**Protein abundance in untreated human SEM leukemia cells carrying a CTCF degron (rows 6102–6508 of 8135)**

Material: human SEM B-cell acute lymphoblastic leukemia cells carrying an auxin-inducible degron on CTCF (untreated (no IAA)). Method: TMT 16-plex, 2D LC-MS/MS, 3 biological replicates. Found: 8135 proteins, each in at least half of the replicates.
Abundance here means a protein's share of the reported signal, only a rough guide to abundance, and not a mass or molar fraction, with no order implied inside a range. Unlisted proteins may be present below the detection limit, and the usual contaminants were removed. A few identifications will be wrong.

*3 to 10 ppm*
gene_name,accession
A0A087WT57,A0A087WT57
A0A087WZ62,A0A087WZ62
AASDH,Q4L235
ABCA1,O95477
ABHD18,Q0P651
ABI3,Q9P2A4
ACOX3,O15254
ACP1,P24666
ADA2,Q9NZK5
ADCK5,Q3MIX3
ADCY3,O60266
AFG1L,Q8WV93
AGRN,O00468
AIDA,Q96BJ3
AIFM2,Q9BRQ8
AK1,P00568
AKAP11,Q9UKA4
AKR1C3,P42330
ALAS1,P13196
ALDH1A1,P00352
ALPK1,Q96QP1
ALS2,Q96Q42
AMFR,Q9UKV5
AMMECR1,Q9Y4X0
AMOT,Q4VCS5
AMOTL1,Q8IY63
ANAPC16,Q96DE5
ANK2,A0A5F9ZGY3
ANKRD40,Q6AI12
ANKRD44,Q8N8A2
AP5M1,Q9H0R1
APC,P25054
APOBEC3A,P31941
ARF6,P62330
ARID5B,Q14865
ARL15,Q9NXU5
ARL2BP,Q9Y2Y0
ARMCX4,Q5H9R4
ARSL,P51690
ASTN2,O75129
ASXL1,Q8IXJ9
ATAD2_124408643_1226aa,ATAD2_124408643_1226aa
ATG2A,Q2TAZ0
ATP6,A0A346LZV1
ATP7A,Q04656
ATP8B2,P98198
ATRAID,Q6UW56
ATRIP,Q8WXE1
B4E071,B4E071
B7Z6V4,B7Z6V4
BCOR,Q6W2J9
BCOR-RARA,E3UVQ2
BCORL1,Q5H9F3
BDP1,A6H8Y1
BEND5,Q7L4P6
BET1L,Q9NYM9
BLTP3B,A0JNW5
BMAL1,O00327
BNIP1,Q12981
BRWD1,Q9NSI6
C12orf43,F5H7W8
C15orf39,Q6ZRI6
C18orf32,Q8TCD1
C2orf69,Q8N8R5
CAB39L,Q5TAW7
CAMK2B,H7C394
CAMK4,Q16566
CCDC127,Q96BQ5
CCDC15,Q0P6D6
CCDC30,A0A590UK19
CCNT2,O60583
CD47,Q08722
CD79B,P40259
CDK17,Q00537
CDR2,Q01850
CEP192,Q8TEP8
CEP290,O15078
CEP89,Q96ST8
CFAP210,Q0VFZ6
CFAP36,Q96G28
CHSY1,Q86X52
CIAO3,Q9H6Q4
CLEC16A,Q2KHT3
CNKSR3_154831451_623aa,CNKSR3_154831451_623aa
CNOT6,Q9ULM6
CNPY4,Q8N129
COA1_43769062_50aa,COA1_43769062_50aa
CORO2B,Q9UQ03
CRAMP1,Q96RY5
CREG1,O75629
CSGALNACT2,Q8N6G5
CTDNEP1,O95476
CTSB,P07858
CYP2U1,Q7Z449
DCAF11,Q8TEB1
DCAF15,Q66K64
DEUP1,Q05D60
DHDDS,Q86SQ9
DHRS1,Q96LJ7
DHX34,Q14147
DKFZp686L16252,Q6MZN0
DMXL2,Q8TDJ6
DNA2,P51530
DNAH9,Q9NYC9
DPH2,Q9BQC3
DPY19L4,Q7Z388
DYNC2H1,Q8NCM8
DYSF,O75923
E2F3,O00716
E2F7,Q96AV8
ECSIT,Q9BQ95
EDEM3,Q9BZQ6
EIPR1,Q53HC9
EOGT,Q5NDL2
EPC2,Q52LR7
EPG5,Q9HCE0
EPHX1,P07099
ESPL1,Q14674
EVI2B,P34910
EXOG,Q9Y2C4
EXTL3,O43909
EYS,Q5T1H1
EZH1,Q92800
FAM118A,Q9NWS6
FAM161A,Q3B820
FAM234B,A2RU67
FAM83F,Q8NEG4
FAR2,Q96K12
FARS2,O95363
FBXL4,Q9UKA2
FEM1B,Q9UK73
FERMT1,Q9BQL6
FHL3,Q13643
FNIP1,Q8TF40
FOSL2,P15408
FOXP4,Q8IVH2
FSD1L,Q9BXM9
GABPB2,Q8TAK5
GALNT6,Q8NCL4
GANC,Q8TET4
GBA1,P04062
GDAP1,Q8TB36
GDE1,Q9NZC3
GGT2P,P36268
GID4,Q8IVV7
GNPTAB,Q3T906
GNS,P15586
GPAA1,O43292
GRAMD4,Q6IC98
GRIP1,Q9Y3R0
GTF2IRD2,Q86UP8
GZF1,Q9H116
H9A532,H9A532
HAUS3,Q68CZ6
HDAC9,Q9UKV0
HPS3,Q969F9
HROB,Q8N3J3
HSF4,Q9ULV5
HSH2D,Q96JZ2
HTRA2,O43464
HZF14,Q6RFS3
IFIT1,P09914
IFIT3,O14879
IFT122,Q9HBG6
IKZF5,Q9H5V7
IL16,Q14005
IL2RG,P31785
IL7R,P16871
IMPA2,O14732
IP6K1,Q92551
IPCEF1,Q8WWN9
JARID2,Q92833
JMJD6,Q6NYC1
KANSL2,Q9H9L4
KCTD1,A0A2U3U043
KCTD18,Q6PI47
KCTD9,Q7L273
KIF18A,Q8NI77
KIZ,Q2M2Z5
KLHL25,Q9H0H3
KLHL42_27933227_381aa,KLHL42_27933227_381aa
KLHL6,Q8WZ60
KMT2C,Q8NEZ4
KMT2E,Q8IZD2
KMT5C,Q86Y97
LAMC1,P11047
LEKR1,J3KP02
LIPE,Q05469
LPCAT4,Q643R3
LRSAM1,Q6UWE0
LSM11,P83369
LYRM4,Q9HD34
MAFK,O60675
MAN1A1,P33908
MAN2B2,Q9Y2E5
MAP1A,P78559
MAP3K1,Q13233
MAPK7,Q13164
MAST4,O15021
MED30,Q96HR3
MEIS1,O00470
METTL17,Q9H7H0
MEX3C,Q5U5Q3
MGAT1,P26572
MGRN1,O60291
MINPP1,Q9UNW1
MLH3,Q9UHC1
MLLT10,P55197
MLLT11,Q13015
MLLT6,P55198
MLYCD,O95822
MOCS3,O95396
MON1A,Q86VX9
MPP7,Q5T2T1
MRTFA,Q969V6
MSL3,Q8N5Y2
MTERF4_242036797_52aa,MTERF4_242036797_52aa
MTMR3,Q13615
MUS81,Q96NY9
MYO1A,Q9UBC5
N4BP1,O75113
NAA30,Q147X3
NBEA,Q8NFP9
NCBP2AS2,Q69YL0
NDUFA13,Q9P0J0
NDUFAF6,Q330K2
NEIL2,Q969S2
NEU1,Q99519
NFATC4,Q14934
NME4,O00746
NME7,Q9Y5B8
NPRL3,Q12980
OPA3,Q9H6K4
ORC6,Q9Y5N6
OSTM1,Q86WC4
PALB2,Q86YC2
PALS1,Q8N3R9
PCMTD1,Q96MG8
PCMTD2,Q9NV79
PDK2,Q15119
PEX16,Q9Y5Y5
PHACTR2,J3KP75
PHF12,Q96QT6
PHF19,Q5T6S3
PHF20,Q9BVI0
PHLDB2,Q86SQ0
PHYH,O14832
PIEZO1,Q92508
PJA2,O43164
PLCL2,Q9UPR0
PLXNA4,Q9HCM2
PLXNC1,O60486
POLG,P54098
POLR3F,Q9H1D9
POP7,O75817
POT1,Q9NUX5
PPP2R5E,Q16537
PPRC1,Q5VV67
PRDM15,P57071
PRKAR2B,P31323
PTDSS2,Q9BVG9
PTPN13,Q12923
PTPRCAP,Q14761
PUS10,Q3MIT2
PUSL1,Q8N0Z8
Q96LW0,Q96LW0
QSOX1,O00391
RAB4A,P20338
RADX,Q6NSI4
RAPGEF2,Q9Y4G8
RASSF5,Q8WWW0
RBL1,P28749
RBL2,Q08999
RBM24,Q9BX46
RC3H1,Q5TC82
RC3H2,Q9HBD1
REL,Q04864
REV1,Q9UBZ9
RHBDF2,Q6PJF5
RILPL2,Q969X0
RINL,Q6ZS11
RIOK3,O14730
RIPOR1,Q6ZS17
RLIM,Q9NVW2
RNF185,Q96GF1
RNF25,Q96BH1
RNF41,Q9H4P4
RNPC3,Q96LT9
RPP25L,Q8N5L8
RPS6KB2,Q9UBS0
RSPRY1,Q96DX4
RUSC1,Q9BVN2
SAMD9L,Q8IVG5
SCRN3,Q0VDG4
SDF2,Q99470
SECISBP2,Q96T21
SENP2,Q9HC62
SENP5,Q96HI0
SETD1B,Q9UPS6
SGO1,Q5FBB7
SH2D4A,Q9H788
SIPA1L3,O60292
SIRT3,Q9NTG7
SKIC2,Q15477
SLC12A4,Q9UP95
SLC20A2,Q08357
SLC25A14,O95258
SLC26A2,P50443
SLC27A4,Q6P1M0
SLC6A6,P31641
SLC7A3,Q8WY07
SLF2,Q8IX21
SNAPC1,Q16533
SNX11,Q9Y5W9
SNX29,Q8TEQ0
SNX32,Q86XE0
SQOR,Q9Y6N5
SSH3,Q8TE77
STARD3,Q14849
STK35,Q8TDR2
STRADA,Q7RTN6
STRN4,Q9NRL3
SYNJ1,O43426
TAF2,Q6P1X5
TAF3,Q5VWG9
TAF5L,O75529
TBXAS1,P24557
TCF7L2,Q9NQB0
TDRD3,Q9H7E2
TDRD7,Q8NHU6
TECPR1,Q7Z6L1
TECPR2,O15040
TEFM,Q96QE5
TENM3,Q9P273
TGFB1,P01137
TGFBI,Q15582
TGIF2,Q9GZN2
TIAM2,Q8IVF5
TIMM29,Q9BSF4
TMEM131,Q92545
TMEM131L,A2VDJ0
TMEM177,Q53S58
TMEM192,Q8IY95
TMLHE,Q9NVH6
TNFAIP1,Q13829
TNRC18,O15417
TPRN,Q4KMQ1
TRAIP,Q9BWF2
TRERF1,Q96PN7
TRIM3,O75382
TRIM34,Q9BYJ4
TRMT61A,Q96FX7
TSEN54,Q7Z6J9
TTC3,P53804
TUBE1,Q9UJT0
TXNIP,Q9H3M7
TYW1B,Q6NUM6
TYW3,Q6IPR3
UBTD1,Q9HAC8
UBTD2,Q8WUN7
UBXN2B,Q14CS0
ULK3,Q6PHR2
UNC13D,Q70J99
UNKL,Q9H9P5
UTY,A0A087X2I9
VMA12,Q8N511
VMA22,Q96NT0
VPS37A,Q8NEZ2
VPS39,Q96JC1
WDR41,Q9HAD4
WDR59,Q6PJI9
WNK2,Q9Y3S1
XAF1,Q6GPH4
XYLB,O75191
YBEY,P58557
YJU2B,P13994
ZC3H12C,Q9C0D7
ZC3H12D,A2A288
ZCCHC17,Q9NP64
ZCRB1,Q8TBF4
ZFP3,Q96NJ6
ZFYVE26,Q68DK2
ZNF174,Q15697
ZNF234,Q14588
ZNF236,Q9UL36
ZNF239,Q16600
ZNF254,O75437
ZNF316,A6NFI3
ZNF318,Q5VUA4
ZNF355P,Q9NSJ1
ZNF407,Q9C0G0
ZNF414,Q96IQ9
ZNF507,Q8TCN5
ZNF518A,Q6AHZ1
ZNF526,Q8TF50
ZNF567,Q8N184
ZNF611,Q8N823
ZNF654,Q8IZM8
ZNF700,Q9H0M5
ZNF708,P17019
ZNF75D,P51815
ZNF761,Q86XN6
ZNF771,Q7L3S4
ZNF814,B7Z6K7
ZRSR2,Q15696
ZSCAN25,Q6NSZ9
ZSCAN32,Q9NX65